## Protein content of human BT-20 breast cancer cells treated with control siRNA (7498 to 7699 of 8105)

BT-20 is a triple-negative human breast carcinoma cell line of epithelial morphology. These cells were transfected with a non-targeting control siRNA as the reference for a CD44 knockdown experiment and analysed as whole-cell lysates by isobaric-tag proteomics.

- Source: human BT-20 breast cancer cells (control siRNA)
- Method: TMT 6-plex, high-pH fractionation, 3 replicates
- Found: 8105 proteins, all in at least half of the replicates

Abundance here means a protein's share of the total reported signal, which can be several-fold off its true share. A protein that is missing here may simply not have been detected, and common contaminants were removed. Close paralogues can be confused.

- SFXN5 Sideroflexin-5 | 3.6 ppm
- LENG9 Leukocyte receptor cluster member 9 | 3.6 ppm
- NEK2 Serine/threonine-protein kinase Nek2 | 3.6 ppm
- ZNF516 Zinc finger protein 516 | 3.6 ppm
- ADGRL1 Adhesion G protein-coupled receptor L1 | 3.6 ppm
- TMEM128 Transmembrane protein 128 | 3.6 ppm
- DNAH17 Dynein axonemal heavy chain 17 | 3.6 ppm
- ARL5A ADP-ribosylation factor-like protein 5A | 3.6 ppm
- NFATC1 Nuclear factor of activated T-cells, cytoplasmic 1 | 3.6 ppm
- FBXO6 F-box only protein 6 | 3.6 ppm
- TLCD1 TLC domain-containing protein 1 | 3.6 ppm
- RHBDD3 Rhomboid domain-containing protein 3 | 3.6 ppm
- FAM76A Protein FAM76A | 3.5 ppm
- MTRF1 Peptide chain release factor 1, mitochondrial | 3.5 ppm
- FHDC1 FH2 domain-containing protein 1 | 3.5 ppm
- ZNF613 Zinc finger protein 613 | 3.5 ppm
- FSD1 Fibronectin type III and SPRY domain-containing protein 1 | 3.5 ppm
- SLC35F2 Solute carrier family 35 member F2 | 3.5 ppm
- WRAP73 WD repeat-containing protein WRAP73 | 3.5 ppm
- MTHFR Methylenetetrahydrofolate reductase (NADPH) | 3.5 ppm
- MIER2 Mesoderm induction early response protein 2 | 3.5 ppm
- PNMA1 Paraneoplastic antigen Ma1 | 3.5 ppm
- ARHGEF28 Rho guanine nucleotide exchange factor 28 | 3.5 ppm
- KIAA0040 Uncharacterized protein KIAA0040 | 3.5 ppm
- ANKRD16 Ankyrin repeat domain-containing protein 16 | 3.5 ppm
- FAM179B KIAA0423, isoform CRA_a | 3.5 ppm
- ZFAND1 AN1-type zinc finger protein 1 | 3.5 ppm
- BAMBI BMP and activin membrane-bound inhibitor homolog | 3.5 ppm
- PABPN1 Polyadenylate-binding protein 2 | 3.5 ppm
- H2BC26 Histone H2B type 3-B | 3.5 ppm
- COQ2 4-hydroxybenzoate polyprenyltransferase, mitochondrial | 3.5 ppm
- DMWD Dystrophia myotonica WD repeat-containing protein | 3.5 ppm
- SREBF2 Sterol regulatory element-binding protein 2 | 3.5 ppm
- ZNF446 Zinc finger protein 446 | 3.5 ppm
- C9orf40 Uncharacterized protein C9orf40 | 3.5 ppm
- ZSCAN29 Zinc finger and SCAN domain-containing protein 29 | 3.5 ppm
- PHACTR2 Phosphatase and actin regulator 2 | 3.4 ppm
- KLHDC3 Kelch domain-containing protein 3 | 3.4 ppm
- SSBP4 Single-stranded DNA-binding protein 4 | 3.4 ppm
- HDAC10 Polyamine deacetylase HDAC10 | 3.4 ppm
- PKIB cAMP-dependent protein kinase inhibitor beta | 3.4 ppm
- XRCC3 DNA repair protein XRCC3 | 3.4 ppm
- ACTMAP Actin maturation protease | 3.4 ppm
- ZFAT Zinc finger protein ZFAT | 3.4 ppm
- TBC1D16 TBC1 domain family member 16 | 3.4 ppm
- CDK11A Cyclin-dependent kinase 11A | 3.4 ppm
- FUNDC1 FUN14 domain-containing protein 1 | 3.4 ppm
- HOXC11 Homeobox protein Hox-C11 | 3.4 ppm
- ANKRD46 Ankyrin repeat domain-containing protein 46 | 3.4 ppm
- ANKH Mineralization regulator ANKH | 3.4 ppm
- UCK1 Uridine-cytidine kinase 1 | 3.4 ppm
- FBXO32 F-box only protein 32 | 3.4 ppm
- RIBC2 RIB43A-like with coiled-coils protein 2 | 3.3 ppm
- PCGF1 Polycomb group RING finger protein 1 | 3.3 ppm
- IGSF8 Immunoglobulin superfamily member 8 | 3.3 ppm
- PPP3R1 Calcineurin subunit B type 1 | 3.3 ppm
- FEM1C Protein fem-1 homolog C | 3.3 ppm
- C6orf136 Uncharacterized protein C6orf136 | 3.3 ppm
- MOCS1 Molybdenum cofactor biosynthesis protein 1 | 3.3 ppm
- ZNF276 Zinc finger protein 276 | 3.3 ppm
- TOPORS E3 ubiquitin-protein ligase Topors | 3.3 ppm
- VOPP1 WW domain binding protein VOPP1 | 3.3 ppm
- NPM3 Nucleoplasmin-3 | 3.3 ppm
- NAT8L N-acetylaspartate synthetase | 3.3 ppm
- M0R2C6 serine--tRNA ligase | 3.3 ppm
- CLUAP1 Clusterin-associated protein 1 | 3.3 ppm
- TFDP2 Transcription factor Dp-2 | 3.3 ppm
- MIB2 E3 ubiquitin-protein ligase MIB2 | 3.3 ppm
- KLHL8 Kelch-like protein 8 | 3.3 ppm
- C6orf89 Bombesin receptor-activated protein C6orf89 | 3.3 ppm
- COL6A1 Collagen alpha-1(VI) chain | 3.3 ppm
- KLHL11 Kelch-like protein 11 | 3.2 ppm
- ZNF581 Zinc finger protein 581 | 3.2 ppm
- DNA2 DNA replication ATP-dependent helicase/nuclease DNA2 | 3.2 ppm
- RAB3A Ras-related protein Rab-3A | 3.2 ppm
- DGKH Diacylglycerol kinase eta | 3.2 ppm
- SLC6A9 Sodium- and chloride-dependent glycine transporter 1 | 3.2 ppm
- SYT17 Synaptotagmin-17 | 3.2 ppm
- SLC35E2B Solute carrier family 35 member E2B | 3.2 ppm
- TBC1D9 TBC1 domain family member 9 | 3.2 ppm
- ASAP3 Arf-GAP with SH3 domain, ANK repeat and PH domain-containing protein 3 | 3.2 ppm
- ERN1 Serine/threonine-protein kinase/endoribonuclease IRE1 | 3.2 ppm
- DYNC2LI1 Cytoplasmic dynein 2 light intermediate chain 1 | 3.2 ppm
- RASSF5 Ras association domain-containing protein 5 | 3.2 ppm
- C1orf50 Uncharacterized protein C1orf50 | 3.2 ppm
- B3GNT5 Lactosylceramide 1,3-N-acetyl-beta-D-glucosaminyltransferase | 3.1 ppm
- CLGN Calmegin | 3.1 ppm
- SH3BP2 SH3 domain-binding protein 2 | 3.1 ppm
- CDK10 Cyclin-dependent kinase 10 | 3.1 ppm
- SPATA2 Spermatogenesis-associated protein 2 | 3.1 ppm
- TMEM79 Transmembrane protein 79 | 3.1 ppm
- SLC6A8 Sodium- and chloride-dependent creatine transporter 1 | 3.1 ppm
- GALNT12 Polypeptide N-acetylgalactosaminyltransferase 12 | 3.1 ppm
- CPVL Probable serine carboxypeptidase CPVL | 3.1 ppm
- ST3GAL2 CMP-N-acetylneuraminate-beta-galactosamide-alpha-2,3-sialyltransferase 2 | 3.1 ppm
- YY1AP1 YY1-associated protein 1 | 3.1 ppm
- SLC25A39 Mitochondrial glutathione transporter SLC25A39 | 3.1 ppm
- KLHL20 Kelch-like protein 20 | 3.1 ppm
- ZNF696 Zinc finger protein 696 | 3.1 ppm
- MSANTD4 Myb/SANT-like DNA-binding domain-containing protein 4 | 3.1 ppm
- MED11 Mediator of RNA polymerase II transcription subunit 11 | 3.1 ppm
- CTNNA2 Catenin alpha-2 | 3.1 ppm
- MT-ND1 NADH-ubiquinone oxidoreductase chain 1 | 3.1 ppm
- ORAI3 Protein orai-3 | 3.1 ppm
- SYTL5 Synaptotagmin-like protein 5 | 3.1 ppm
- MIGA2 Mitoguardin 2 | 3.1 ppm
- ZNF442 Zinc finger protein 442 | 3 ppm
- SKAP2 Src kinase-associated phosphoprotein 2 | 3 ppm
- DBF4 Protein DBF4 homolog A | 3 ppm
- KRBA1 Protein KRBA1 | 3 ppm
- ABHD17A Alpha/beta hydrolase domain-containing protein 17A | 3 ppm
- ADCY9 Adenylate cyclase type 9 | 3 ppm
- FAM110C Protein FAM110C | 3 ppm
- RBL2 Retinoblastoma-like protein 2 | 3 ppm
- ZNF771 Zinc finger protein 771 | 3 ppm
- RAB9B Ras-related protein Rab-9B | 3 ppm
- ZNF770 Zinc finger protein 770 | 3 ppm
- ZNF12 Zinc finger protein 12 | 3 ppm
- PHYHD1 Phytanoyl-CoA dioxygenase domain-containing protein 1 | 3 ppm
- TRAIP E3 ubiquitin-protein ligase TRAIP | 3 ppm
- PUS7L Pseudouridylate synthase PUS7L | 3 ppm
- IFNAR2 Interferon alpha/beta receptor 2 | 3 ppm
- SIX5 Homeobox protein SIX5 | 3 ppm
- MED21 Mediator of RNA polymerase II transcription subunit 21 | 3 ppm
- EPHX4 Epoxide hydrolase 4 | 3 ppm
- TLR3 Toll-like receptor 3 | 3 ppm
- MED19 Mediator of RNA polymerase II transcription subunit 19 | 3 ppm
- SETD9 SET domain-containing protein 9 | 3 ppm
- ANO9 Anoctamin-9 | 3 ppm
- TSC22D4 TSC22 domain family protein 4 | 3 ppm
- NUDT22 Uridine diphosphate glucose pyrophosphatase NUDT22 | 2.9 ppm
- ELK1 ETS domain-containing protein Elk-1 | 2.9 ppm
- GPBP1L1 Vasculin-like protein 1 | 2.9 ppm
- B3GALNT2 UDP-GalNAc:beta-1,3-N-acetylgalactosaminyltransferase 2 | 2.9 ppm
- MYH11 Myosin heavy chain 11 smooth muscle isoform | 2.9 ppm
- PRRG1 Transmembrane gamma-carboxyglutamic acid protein 1 | 2.9 ppm
- BCL7A B-cell CLL/lymphoma 7 protein family member A | 2.9 ppm
- NUDT8 Mitochondrial coenzyme A diphosphatase NUDT8 | 2.9 ppm
- TIMM17A Mitochondrial import inner membrane translocase subunit Tim17-A | 2.9 ppm
- TMEM175 Endosomal/lysosomal proton channel TMEM175 | 2.9 ppm
- LYSMD1 LysM and putative peptidoglycan-binding domain-containing protein 1 | 2.9 ppm
- CDC25B M-phase inducer phosphatase 2 | 2.9 ppm
- RPL3L Ribosomal protein uL3-like | 2.9 ppm
- PLXNA2 Plexin-A2 | 2.8 ppm
- FZD1 Frizzled-1 | 2.8 ppm
- DENND5A DENN domain-containing protein 5A | 2.8 ppm
- ZCCHC4 rRNA N(6)-adenosine-methyltransferase ZCCHC4 | 2.8 ppm
- ZFYVE26 Zinc finger FYVE domain-containing protein 26 | 2.8 ppm
- CDC6 Cell division control protein 6 homolog | 2.8 ppm
- TFDP1 Transcription factor Dp-1 | 2.8 ppm
- NR2C1 Nuclear receptor subfamily 2 group C member 1 | 2.8 ppm
- CYRIA CYFIP-related Rac1 interactor A | 2.8 ppm
- MTRFR Mitochondrial translation release factor in rescue | 2.8 ppm
- PWWP3A PWWP domain-containing DNA repair factor 3A | 2.8 ppm
- CHD5 Chromodomain-helicase-DNA-binding protein 5 | 2.8 ppm
- NUDT15 Nucleotide triphosphate diphosphatase NUDT15 | 2.8 ppm
- MFSD8 Major facilitator superfamily domain-containing protein 8 | 2.8 ppm
- PLEKHA8 Pleckstrin homology domain-containing family A member 8 | 2.8 ppm
- CEPT1 Choline/ethanolaminephosphotransferase 1 | 2.8 ppm
- AMOTL1 Angiomotin-like protein 1 | 2.8 ppm
- MINDY2 Ubiquitin carboxyl-terminal hydrolase MINDY-2 | 2.8 ppm
- PPP1R3F Protein phosphatase 1 regulatory subunit 3F | 2.8 ppm
- SLC35D1 Nucleotide sugar transporter SLC35D1 | 2.8 ppm
- NPRL2 GATOR1 complex protein NPRL2 | 2.8 ppm
- SMURF2 E3 ubiquitin-protein ligase SMURF2 | 2.8 ppm
- FAS Tumor necrosis factor receptor superfamily member 6 | 2.8 ppm
- FIZ1 Flt3-interacting zinc finger protein 1 | 2.8 ppm
- KPTN KICSTOR complex protein kaptin | 2.8 ppm
- LIN52 Protein lin-52 homolog | 2.8 ppm
- TMEM120B Transmembrane protein 120B | 2.8 ppm
- CHTF8 Chromosome transmission fidelity protein 8 homolog | 2.7 ppm
- FKTN Ribitol-5-phosphate transferase FKTN | 2.7 ppm
- RCE1 CAAX prenyl protease 2 | 2.7 ppm
- ZNF703 Zinc finger protein 703 | 2.7 ppm
- TAF5L TAF5-like RNA polymerase II p300/CBP-associated factor-associated factor 65 kDa subunit 5L | 2.7 ppm
- ALG13 UDP-N-acetylglucosamine transferase subunit ALG13 | 2.7 ppm
- LGALSL Galectin-related protein | 2.7 ppm
- GFOD2 Glucose-fructose oxidoreductase domain-containing protein 2 | 2.7 ppm
- ATP1A4 Sodium/potassium-transporting ATPase subunit alpha-4 | 2.7 ppm
- GPRIN2 G protein-regulated inducer of neurite outgrowth 2 | 2.7 ppm
- MIEN1 Migration and invasion enhancer 1 | 2.7 ppm
- HENMT1 Small RNA 2'-O-methyltransferase | 2.7 ppm
- USP53 Ubiquitin carboxyl-terminal hydrolase 53 | 2.6 ppm
- ALF Protein STON1-GTF2A1L | 2.6 ppm
- GK5 Glycerol kinase 5 | 2.6 ppm
- ARAP2 Arf-GAP with Rho-GAP domain, ANK repeat and PH domain-containing protein 2 | 2.6 ppm
- UBBP4 Protein UBBP4 | 2.6 ppm
- DHX58 ATP-dependent RNA helicase DHX58 | 2.6 ppm
- CTU1 Cytoplasmic tRNA 2-thiolation protein 1 | 2.6 ppm
- TUBAL3 Tubulin alpha chain-like 3 | 2.6 ppm
- ZNF189 Zinc finger protein 189 | 2.6 ppm
- PLEKHF1 Pleckstrin homology domain-containing family F member 1 | 2.6 ppm
- CKS2 Cyclin-dependent kinases regulatory subunit 2 | 2.6 ppm
- PPP2R5B Serine/threonine-protein phosphatase 2A 56 kDa regulatory subunit beta isoform | 2.6 ppm
- SCOC Short coiled-coil protein | 2.6 ppm
- ZFP1 Zinc finger protein 1 homolog | 2.6 ppm
- EXOG Nuclease EXOG, mitochondrial | 2.6 ppm
- CNTLN Centlein | 2.6 ppm
- NPHP3 Nephrocystin-3 | 2.6 ppm
- SLC25A23 Mitochondrial adenyl nucleotide antiporter SLC25A23 | 2.6 ppm
- PLPP5 Phospholipid phosphatase 5 | 2.6 ppm
- MAPK8IP3 C-Jun-amino-terminal kinase-interacting protein 3 | 2.6 ppm